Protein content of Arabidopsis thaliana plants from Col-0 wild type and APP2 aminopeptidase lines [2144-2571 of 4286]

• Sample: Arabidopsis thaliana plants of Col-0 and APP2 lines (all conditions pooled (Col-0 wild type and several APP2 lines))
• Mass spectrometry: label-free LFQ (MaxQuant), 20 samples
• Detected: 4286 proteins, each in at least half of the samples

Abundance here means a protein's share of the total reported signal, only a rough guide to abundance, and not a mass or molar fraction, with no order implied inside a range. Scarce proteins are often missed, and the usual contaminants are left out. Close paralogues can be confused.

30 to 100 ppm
• 4CLL9, 4-coumarate--CoA ligase-like 9
• 5FCL, 5-formyltetrahydrofolate cyclo-ligase, mitochondrial
• AARE, Acylamino-acid-releasing enzyme
• ABC1K1, Protein ACTIVITY OF BC1 COMPLEX KINASE 1, chloroplastic
• ACA4, Calcium-transporting ATPase 4, plasma membrane-type
• AKHSDH1, Bifunctional aspartokinase/homoserine dehydrogenase 1, chloroplastic
• AKHSDH2, Bifunctional aspartokinase/homoserine dehydrogenase 2, chloroplastic
• APF2, Aspartyl protease family protein 2
• APG3, Peptide chain release factor APG3, chloroplastic
• ARL8A, ADP-ribosylation factor-like protein 8a
• ASD1, Alpha-L-arabinofuranosidase 1
• At1g02150, Pentatricopeptide repeat-containing protein At1g02150
• At1g16350, Inosine-5'-monophosphate dehydrogenase 2
• At1g35420, Carboxymethylenebutenolidase homolog
• At1g52730, Serine-threonine kinase receptor-associated protein
• At1g63660, GMP synthase [glutamine-hydrolyzing]
• AT1G71920.6_neo1, EMBRYO DEFECTIVE 2196, HISTIDINOL PHOSPHATE AMINOTRANSFERASE 1, HISTIDINE BIOSYNTHESIS 6A, histidinol phosphate aminotransferase 1
• At1g72550, Phenylalanine--tRNA ligase beta subunit, cytoplasmic
• At1g76140, Prolyl endopeptidase
• At2g05830, Methylthioribose-1-phosphate isomerase
• At2g20920, (thale cress) hypothetical protein
• At2g26230, Uricase
• At2g34040, Apoptosis inhibitory protein 5 (API5)
• At2g36145, Expressed protein
• At3g01130, ATP synthase E chain
• At3g02760, Histidine--tRNA ligase, cytoplasmic
• At3g07320, glucan endo-1,3-beta-D-glucosidase
• At3g09580, (thale cress) hypothetical protein
• At3g17940, Aldose 1-epimerase
• At3g20680, (thale cress) hypothetical protein
• At3g20790, NAD(P)-binding Rossmann-fold superfamily protein
• At3g21140, Pyridoxamine 5'-phosphate oxidase family protein
• At3g22210, At3g22210
• At3g26380, Alpha-galactosidase
• At3g28760, 3-dehydroquinate synthase
• At3g43540, Initiation factor 4F subunit (DUF1350)
• At3g51000, soluble epoxide hydrolase
• At3g51140, DnaJ (DUF3353)
• AT3G56010.1_neo1
• At4g12830, AT4g12830/T20K18_180
• AT4G13350, NSP (nuclear shuttle protein)-interacting GTPase
• At4g18030, Probable methyltransferase PMT14
• At4g19880, Uncharacterized protein At4g19880
• At4g24350, Phosphorylase superfamily protein
• AT4G29260.1_neo1, Vegetative Storage Protein 3
• At4g31340, Uncharacterized protein At4g31340
• At4g32130, ER membrane protein complex subunit 7 homolog
• At4g33640, Costars family protein At4g33640
• At5g10920, Argininosuccinate lyase, chloroplastic
• At5g19485, Translation initiation factor eIF2B subunit gamma
• At5g20060, Alpha/beta-Hydrolases superfamily protein
• At5g24690, Uncharacterized protein At5g24690
• At5g52960, (thale cress) hypothetical protein
• At5g57330, glucose-6-phosphate 1-epimerase
• At5g66420, AT5g66420/K1F13_7
• At5g66720, Probable protein phosphatase 2C 80
• BGLU26, Beta-glucosidase 26, peroxisomal
• BGLU42, Beta-glucosidase 42
• BSL1, Serine/threonine-protein phosphatase BSL1
• BXL7, Probable beta-D-xylosidase 7
• CARK1, Receptor-like cytoplasmic kinase 1
• CATHB3, Cathepsin B-like protease 3
• CCaP2, Cytosolic calcium-binding protein 2
• CCD4, Probable carotenoid cleavage dioxygenase 4, chloroplastic
• CDC25, Dual specificity phosphatase Cdc25
• CKA4, Casein kinase II subunit alpha-4, chloroplastic
• CLC-A, Chloride channel protein CLC-a
• COX6A, Cytochrome c oxidase subunit 6a, mitochondrial
• CPK5/CPK6, Calcium-dependent protein kinase 5
• CSN6A, COP9 signalosome complex subunit 6a
• CTPA2, Carboxyl-terminal-processing peptidase 2, chloroplastic
• CUT1/KCS5, 3-ketoacyl-CoA synthase 6
• CYOP, Probable cytosolic oligopeptidase A
• CYP71B7, Cytochrome P450 71B7
• CYP84A1, Cytochrome P450 84A1
• DAPB1, 4-hydroxy-tetrahydrodipicolinate reductase 1, chloroplastic
• EMB2761, Threonine--tRNA ligase, chloroplastic/mitochondrial 2
• ENODL15, Early nodulin-like protein 15
• ERDJ3B, DnaJ protein ERDJ3B
• FDH, 3-ketoacyl-CoA synthase 10
• FKFBP, 6-phosphofructo-2-kinase/fructose-2,6-bisphosphatase
• GPAT4, Glycerol-3-phosphate 2-O-acyltransferase 4
• HSP70-2, Heat shock 70 kDa protein 2
• HST, Shikimate O-hydroxycinnamoyltransferase
• IGMT4, Indole glucosinolate O-methyltransferase 4
• IMPA1, Importin subunit alpha-1
• ISA3, Isoamylase 3, chloroplastic
• ISS1, Aromatic aminotransferase ISS1
• JAL5, Jacalin-related lectin 5
• LACS6, Long chain acyl-CoA synthetase 6, peroxisomal
• LESV, Protein LIKE EARLY STARVATION, chloroplastic
• MMT1, Methionine S-methyltransferase
• MPC1, Mitochondrial pyruvate carrier 1
• MPK3, Mitogen-activated protein kinase 3
• NHL12, NDR1/HIN1-like protein 12
• NIT2, Nitrilase 2
• NUDT14, Nudix hydrolase 14, chloroplastic
• NUDT3, Nudix hydrolase 3
• NUP50A, Nuclear pore complex protein NUP50A
• OEP64, Outer envelope protein 64, chloroplastic
• OVA1, Methionine--tRNA ligase, chloroplastic/mitochondrial
• OVA5, Lysine--tRNA ligase, chloroplastic/mitochondrial
• PAL1, Phenylalanine ammonia-lyase 1
• PAO, Pheophorbide a oxygenase, chloroplastic
• PAS2, Very-long-chain (3R)-3-hydroxyacyl-CoA dehydratase PASTICCINO 2
• PCNA2, Proliferating cell nuclear antigen 2
• PDIL1-3, Protein disulfide isomerase-like 1-3
• PFD6, Prefoldin subunit 6
• PFK1, ATP-dependent 6-phosphofructokinase 1
• PGDH3, D-3-phosphoglycerate dehydrogenase 3, chloroplastic
• PMRT15, Protein arginine N-methyltransferase 1.5
• PPH1, Protein phosphatase 2C 57
• PRP39-1, Pre-mRNA-processing factor 39-1
• PSB27-2, Photosystem II D1 precursor processing protein PSB27-H2, chloroplastic
• PUR5, Phosphoribosylformylglycinamidine cyclo-ligase, chloroplastic
• PUR7, Phosphoribosylaminoimidazole-succinocarboxamide synthase, chloroplastic
• PVA41, Vesicle-associated protein 4-1
• PYR1, Abscisic acid receptor PYR1
• RABA1D, Ras-related protein RABA1d
• RABG3E, Ras-related protein RABG3e
• RBSK, Ribokinase
• RBX1A, RING-box protein 1a
• RPL8C, Large ribosomal subunit protein uL2x
• RTNLB1, Reticulon-like protein B1
• SDH7A, Succinate dehydrogenase subunit 7A, mitochondrial
• SEC23F, Protein transport protein SEC23 F
• SHM2, Serine hydroxymethyltransferase 2, mitochondrial
• SOT11, Cytosolic sulfotransferase 11
• SP1L3, Protein SPIRAL1-like 3
• SPPA, Serine protease SPPA, chloroplastic
• STN7, Serine/threonine-protein kinase STN7, chloroplastic
• SYCO, Cysteine--tRNA ligase, chloroplastic/mitochondrial
• SYP132, Syntaxin-132
• TIF3B1, Eukaryotic translation initiation factor 3 subunit B
• TRM112A, Multifunctional methyltransferase subunit TRM112 homolog A
• TRN1, Transportin-1
• TUBA1, Tubulin alpha-1 chain
• UGT89C1, Flavonol 7-O-rhamnosyltransferase
• UPL3, E3 ubiquitin-protein ligase UPL3
• UREG, Urease accessory protein G
• XK2, Xylulose kinase 2
• Y14, RNA-binding protein Y14

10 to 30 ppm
• 4CLL5, Peroxisomal OPC-8:0-CoA ligase 1
• 4CLL7, 4-coumarate--CoA ligase-like 7
• ABC1K8, Protein ACTIVITY OF BC1 COMPLEX KINASE 8, chloroplastic
• ABCF3, ABC transporter F family member 3
• ACBP6, Acyl-CoA-binding domain-containing protein 6
• AFP1, Ninja-family protein AFP1
• AGAL2, Alpha-galactosidase 2
• AGD5, ADP-ribosylation factor GTPase-activating protein AGD5
• AGD8, Probable ADP-ribosylation factor GTPase-activating protein AGD8
• AGO1, Protein argonaute 1
• AIR3, Subtilisin-like protease SBT5.3
• AK1, Aspartokinase 1, chloroplastic
• ALDH3I1, Aldehyde dehydrogenase family 3 member I1, chloroplastic
• AP1M2, AP-1 complex subunit mu-2
• ARGAH1, Arginase 1, mitochondrial
• ARPN, Basic blue protein
• At1g02335, Germin-like protein subfamily 2 member 2
• At1g05350, Ubiquitin-like modifier-activating enzyme 5
• At1g08370, mRNA-decapping enzyme-like protein
• At1g12010, 1-aminocyclopropane-1-carboxylate oxidase 3
• At1g13820, Alpha/beta-Hydrolases superfamily protein
• At1g14650, Probable splicing factor 3A subunit 1
• At1g16210, Coiled-coil domain-containing protein
• At1g17620, (thale cress) hypothetical protein
• At1g19130, RmlC-like jelly roll fold protein
• At1g20540, Transducin/WD40 repeat-like superfamily protein
• At1g21350, At1g21350
• At1g22280, Probable protein phosphatase 2C 9
• At1g22430, Alcohol dehydrogenase-like 1
• At1g23130, At1g23130/T26J12_10
• At1g26460, Pentatricopeptide repeat-containing protein At1g26460, mitochondrial
• At1g29530, At1g29530
• AT1G29850, Programmed Cell Death protein 5
• At1g30910, MOSC domain-containing protein
• At1g44820, At1g44820
• At1g44835, YbaK/aminoacyl-tRNA synthetase-associated domain-containing protein
• At1g44920, T12C22.21 protein
• At1g47710, Serpin-ZX
• At1g50380, Prolyl endopeptidase
• At1g50450, Saccharopine dehydrogenase NADP binding domain-containing protein
• At1g51650, ATP synthase subunit epsilon, mitochondrial
• AT1G51805.1_neo1, stress induced factor 3
• At1g52780, RING-type E3 ubiquitin transferase
• At1g60070, AP-1 complex subunit gamma-2
• At1g60420, Probable nucleoredoxin 1
• At1g66130, NAD(P)-binding Rossmann-fold superfamily protein
• At1g70570, Anthranilate phosphoribosyltransferase
• At1g72640, At1g72640
• At1g72880, AT1G72880 protein
• At1g74640, Alpha/beta-Hydrolases superfamily protein
• At1g75680, Endoglucanase 10
• At1g77060, Carboxyvinyl-carboxyphosphonate phosphorylmutase, chloroplastic
• AT1G77670.1_neo1
• At2g03510, Expressed protein
• AT2G17240.1_neo1, CONSERVED ONLY IN THE GREEN LINEAGE20
• At2g17972, Expressed protein
• At2g25310, ER membrane protein complex subunit-like protein (DUF2012)
• At2g28430, At2g28430/T1B3.5
• At2g28720, Histone H2B.3
• AT2G32640, lycopene beta-cylcase
• At2g33410, RNA-binding glycine-rich protein D2
• At2g33600, CCR(Cinnamoyl coA:NADP oxidoreductase)-like 2
• At2g34310, Uncharacterized protein
• At2g44210, At2g44210/F4I1.2
• At2g47970, NPL4-like protein 2
• At3g04780, PITH domain-containing protein At3g04780
• AT3G07170, INVOLVED IN rRNA PROCESSING 1
• At3g07640, (thale cress) hypothetical protein
• At3g07670, Rubisco methyltransferase family protein
• AT3G09980.1, ACETYLATED INTERACTING PROTEIN 1
• At3g15090, AT3g15090/K15M2_24
• At3g24190, AT3g24190/MUJ8_17
• At3g27570, AT3g27570/MMJ24_12
• At3g44330, Nicalin
• At3g49140, Uncharacterized protein At3g49140
• AT3G50590.2
• At3g53970, Probable proteasome inhibitor
• At3g57050, Cystathionine beta-lyase, chloroplastic
• At3g57890, TBCC domain-containing protein 1
• At4g05090, Putative 3'(2'),5'-bisphosphate nucleotidase, mitochondrial
• At4g11175, Translation initiation factor IF-1, chloroplastic
• At4g12340, AT4g12340/T4C9_180
• At4g12980, Cytochrome b561 and DOMON domain-containing protein At4g12980
• At4g13200, Uncharacterized protein At4g13200, chloroplastic
• At4g16180, Uncharacterized protein
• At4g20150, Excitatory amino acid transporter
• AT4G23820.1_neo1
• At4g24920, SecE/sec61-gamma protein transport protein
• At4g30310, FGGY carbohydrate kinase domain-containing protein
• At4g31140, Glucan endo-1,3-beta-glucosidase 5
• At4g33625, At4g33625
• At4g35360, Pantothenate kinase
• At4g36945, PI-PLC X domain-containing protein At5g67130
• At4g38225, Glycerol kinase
• AT4G38350.1_neo1, Niemann-Pick disease type C1-2
• At4g38690, (thale cress) hypothetical protein
• At5g01010, Uncharacterized protein At5g01010
• At5g12950, Proline-tRNA ligase (DUF1680)
• At5g14590, Isocitrate dehydrogenase [NADP], chloroplastic/mitochondrial
• At5g16450, Putative 4-hydroxy-4-methyl-2-oxoglutarate aldolase 2
• At5g19850, AB hydrolase-1 domain-containing protein
• At5g21060, Homoserine dehydrogenase
• At5g23250, Succinate--CoA ligase [ADP-forming] subunit alpha-2, mitochondrial
• AT5G38530.1_neo1, tryptophan synthase beta type 2
• At5g38990, Probable receptor-like protein kinase At5g38990
• At5g42770, (thale cress) hypothetical protein
• At5g42850, Thioredoxin-like protein Clot
• At5g44500, Small nuclear ribonucleoprotein-associated protein
• At5g44720, (thale cress) hypothetical protein
• AT5G46020.1, MUtant, Snc1-Enhancing, 7
• AT5G53860, ANGULATA 7, EMBRYO DEFECTIVE 2737, EMBRYO DEFECTIVE 64
• At5g55610, Isopentenyl-diphosphate delta-isomerase
• At5g56260, Putative 4-hydroxy-4-methyl-2-oxoglutarate aldolase 3
• At5g58490, NAD-dependent epimerase/dehydratase domain-containing protein
• At5g60460, Protein transport protein Sec61 subunit beta
• At5g61970, Signal recognition particle subunit SRP68
• AT5G63620.2_neo1, hexenal response 2
• At5g65750, 2-oxoglutarate dehydrogenase, E1 component
• ATAB2, Protein TAB2 homolog, chloroplastic
• ATJ2, Chaperone protein dnaJ 2
• ATR2, NADPH--cytochrome P450 reductase 2
• BCA5, Beta carbonic anhydrase 5, chloroplastic
• BGLU8, Beta-glucosidase 8
• BOB1, Protein BOBBER 1
• BOLA1, Protein BOLA1, chloroplastic
• BSK7, Serine/threonine-protein kinase BSK7
• CBF5, H/ACA ribonucleoprotein complex subunit 4
• CCR1, Cinnamoyl-CoA reductase 1
• CCS, Copper chaperone for superoxide dismutase, chloroplastic/cytosolic
• CDKA-1, Cyclin-dependent kinase A-1
• CHMP1B, ESCRT-related protein CHMP1B
• CHUP1, Protein CHUP1, chloroplastic
• CIP1, COP1-interactive protein 1
• CIP111, Calmodulin-interacting protein 111
• CIPK26, CBL-interacting serine/threonine-protein kinase 26
• CLPC2, Chaperone protein ClpC2, chloroplastic
• CLPD, Chaperone protein ClpD, chloroplastic
• CPK9, Calcium-dependent protein kinase 9
• CRRSP55, Cysteine-rich repeat secretory protein 55
• CSP3, Cold shock domain-containing protein 3
• CSY3, Citrate synthase 3, peroxisomal
• CuAOzeta, Amine oxidase [copper-containing] zeta, peroxisomal
• CUTA, Protein CutA, chloroplastic
• CYP97B3, Cytochrome P450 97B3, chloroplastic
• CYP97C1, Carotene epsilon-monooxygenase, chloroplastic
• CYP98A3, Cytochrome P450 98A3
• DAD1, Dolichyl-diphosphooligosaccharide--protein glycosyltransferase subunit DAD1
• DHAR2, Glutathione S-transferase DHAR2
• DRT102, DNA damage-repair/toleration protein DRT102
• DWF5, 7-dehydrocholesterol reductase
• ECH2, Enoyl-CoA hydratase 2, peroxisomal
• ECT2, YTH domain-containing protein ECT2
• EIF(ISO)4G2, Eukaryotic translation initiation factor isoform 4G-2
• ELI5, Phenylacetaldehyde synthase
• ENO3, Cytosolic enolase 3
• ERD7, Protein EARLY-RESPONSIVE TO DEHYDRATION 7, chloroplastic
• ERF1-2, Eukaryotic peptide chain release factor subunit 1-2
• ETFA, Electron transfer flavoprotein subunit alpha, mitochondrial
• FHY1, Flavin mononucleotide hydrolase 1, chloroplatic
• FLK, Flowering locus K homology domain
• FLR1, Leucine-rich repeat protein FLOR 1
• FLZ6, FCS-Like Zinc finger 6
• FSD2, Superoxide dismutase [Fe] 2, chloroplastic
• FZL, Probable transmembrane GTPase FZO-like, chloroplastic
• GDPDL4, Glycerophosphodiester phosphodiesterase GDPDL4
• GET3B, ATPase GET3B
• GID8, Protein GID8 homolog
• GLY3, Persulfide dioxygenase ETHE1 homolog, mitochondrial
• GNAT8, GCN5-related N-acetyltransferase 8
• GRXC1, Glutaredoxin-C1
• GSTZ1, Glutathione S-transferase Z1
• GYRA, DNA gyrase subunit A, chloroplastic/mitochondrial
• HIR1, Hypersensitive-induced response protein 1
• HIR4, Hypersensitive-induced response protein 4
• HISN2, Histidine biosynthesis bifunctional protein hisIE, chloroplastic
• HISN7, Bifunctional phosphatase IMPL2, chloroplastic
• HMGB5, High mobility group B protein 5
• HPAT1, Hydroxyproline O-arabinosyltransferase 1
• IPK2b, Inositol polyphosphate multikinase beta
• IQD2, Protein IQ-DOMAIN 2
• KEA2, K(+) efflux antiporter 2, chloroplastic
• KOR, Endoglucanase 25
• LCY1, Lycopene beta cyclase, chloroplastic
• LPAT1, 1-acyl-sn-glycerol-3-phosphate acyltransferase LPAT1, chloroplastic
• LSF1, Phosphoglucan phosphatase LSF1, chloroplastic
• LSM4, Sm-like protein LSM4
• MAGO, Protein mago nashi homolog
• MES3, Methylesterase 3
• MFL1, Protein MITOFERRINLIKE 1, chloroplastic
• MGD1, Monogalactosyldiacylglycerol synthase 1, chloroplastic
• MIK2, MDIS1-interacting receptor like kinase 2
• MPK6, Mitogen-activated protein kinase 6
• MRL1, Pentatricopeptide repeat-containing protein MRL1, chloroplastic
• MTACP2, Acyl carrier protein 2, mitochondrial
• NAD-ME1, NAD-dependent malic enzyme 1, mitochondrial
• nad1arabC
• NDC1, Alternative NAD(P)H-ubiquinone oxidoreductase C1, chloroplastic/mitochondrial
• ndhF, NAD(P)H-quinone oxidoreductase subunit 5, chloroplastic
• NIFS1, Cysteine desulfurase, mitochondrial
• NIFU3, NifU-like protein 3, chloroplastic
• NUDT19, Nudix hydrolase 19, chloroplastic
• NUP50B, Nuclear pore complex protein NUP50B
• OEP80, Outer envelope protein 80, chloroplastic
• OPR1, 12-oxophytodienoate reductase 1
• ORP3C, Oxysterol-binding protein-related protein 3C
• ORRM2, Organelle RRM domain-containing protein 2, mitochondrial
• OTU5, OVARIAN TUMOR DOMAIN-containing deubiquitinating enzyme 5
• OVA7, Serine--tRNA ligase, chloroplastic/mitochondrial
• P5CSB, Delta-1-pyrroline-5-carboxylate synthase B
• P67, Pentatricopeptide repeat-containing protein At4g16390, chloroplastic
• PAD2, Proteasome subunit alpha type-7-B
• PAE11, Pectin acetylesterase 11
• PER42, Peroxidase 42
• PEX14, Peroxisomal membrane protein PEX14
• PGLP2, Phosphoglycolate phosphatase 2
• PH1, Pleckstrin homology domain-containing protein 1
• PHB1, Prohibitin-1, mitochondrial
• PLR1, Pyridoxal reductase, chloroplastic
• PLSP1, Chloroplast processing peptidase
• PME34, Probable pectinesterase/pectinesterase inhibitor 34
• PME35, Probable pectinesterase/pectinesterase inhibitor 35
• PP2AA3, Serine/threonine-protein phosphatase 2A 65 kDa regulatory subunit A gamma isoform
• PPOX2, Protoporphyrinogen oxidase 2, chloroplastic/mitochondrial
• PRP19B, Pre-mRNA-processing factor 19 homolog 2
• PSAD2, Photosystem I reaction center subunit II-2, chloroplastic
• PSL5, Probable glucan 1,3-alpha-glucosidase
• PSP, Phosphoserine phosphatase, chloroplastic
• PTEN2A, Phosphatidylinositol 3,4,5-trisphosphate 3-phosphatase and protein-tyrosine-phosphatase PTEN2A
• PUMPKIN, Uridylate kinase PUMPKIN, chloroplastic
• PUX4, Plant UBX domain-containing protein 4
• PVA11, Vesicle-associated protein 1-1
• PVA12, Vesicle-associated protein 1-2
• PYRD, Riboflavin biosynthesis protein PYRD, chloroplastic
• RABA4B, Ras-related protein RABA4b
• RABF1, Ras-related protein RABF1
• RDL2, Probable cysteine protease RDL2
• RGP5, Probable UDP-arabinopyranose mutase 5
• RHM2, Trifunctional UDP-glucose 4,6-dehydratase/UDP-4-keto-6-deoxy-D-glucose 3,5-epimerase/UDP-4-keto-L-rhamnose-reductase RHM2
• RIBA3, Monofunctional riboflavin biosynthesis protein RIBA 3, chloroplastic
• RICE1, Protein RISC-INTERACTING CLEARING 3'-5' EXORIBONUCLEASE 1
• RIN4, RPM1-interacting protein 4
• RLP51, Receptor-like protein 51
• RLPH2, Tyrosine-protein phosphatase RLPH2
• RPL34C, Large ribosomal subunit protein eL34x
• RPL35D, Large ribosomal subunit protein uL29w
• RPL9D, Large ribosomal subunit protein uL6x
• RPN13, 26S proteasome regulatory subunit RPN13
• RPN1B, 26S proteasome non-ATPase regulatory subunit 2 homolog B
• RPS14C, Small ribosomal subunit protein uS11x
• RPT2, Root phototropism protein 2
• RZ1A, Glycine-rich RNA-binding protein RZ1A
• RZ1C, Glycine-rich RNA-binding protein RZ1C
• SBT1.6, Subtilisin-like protease SBT1.6
• SCAMP3, Secretory carrier-associated membrane protein 3
• SCAMP4, Secretory carrier-associated membrane protein 4
• SCPL26, Serine carboxypeptidase-like 26
• SCPL29, Serine carboxypeptidase-like 29
• SCPL34, Serine carboxypeptidase-like 34
• SCPL51, Serine carboxypeptidase-like 51
• SDRA, Short-chain dehydrogenase/reductase SDRA
• SEC24B, Protein transport protein SEC24 B
• SG1, protein SLOW GREEN 1, chloroplastic
• SGPP, Haloacid dehalogenase-like hydrolase domain-containing protein Sgpp
• SMD1B/SMD1A, Small nuclear ribonucleoprotein SmD1b
• SMD3B/SMD3A/At1g20600, Small nuclear ribonucleoprotein SmD3b
• SPS1, Sucrose-phosphate synthase 1
• SS2, Starch synthase 2, chloroplastic/amyloplastic
• SSL12, Protein STRICTOSIDINE SYNTHASE-LIKE 12
• SSL4, Protein STRICTOSIDINE SYNTHASE-LIKE 4
• SSL9, Protein STRICTOSIDINE SYNTHASE-LIKE 9
• SYP51, Syntaxin-51
• TIC20-V, Protein TIC 20-v, chloroplastic
• TOL3, TOM1-like protein 3
• TOPP1, Serine/threonine-protein phosphatase PP1 isozyme 1
• TPC1, Two pore calcium channel protein 1
• UBC7/UBC13, Ubiquitin-conjugating enzyme E2 7
• UBP1C, Oligouridylate-binding protein 1C
• UGT75B1, UDP-glycosyltransferase 75B1
• UGT78D2, Flavonol 3-O-glucosyltransferase
• USP, UDP-sugar pyrophosphorylase
• VAMP713, Vesicle-associated membrane protein 713
• VHA-G1, V-type proton ATPase subunit G1
• VPS32.2, Vacuolar protein sorting-associated protein 32 homolog 2
• VSP2, Vegetative storage protein 2
• WHY1, Single-stranded DNA-binding protein WHY1, chloroplastic
• XXT2, Xyloglucan 6-xylosyltransferase 2